COX6C domain-containing protein (COX6C), Cavia porcellus

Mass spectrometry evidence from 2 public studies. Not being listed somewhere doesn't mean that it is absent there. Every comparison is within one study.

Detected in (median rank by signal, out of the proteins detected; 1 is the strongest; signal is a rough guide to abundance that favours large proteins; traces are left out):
- sclera: no. 1800 of 6100 (1 study)
- retina: no. 1900 of 6600 (1 study)
- cochlea: no. 890 of 1300 (1 study)
- choroid: no. 2500 of 6700 (1 study)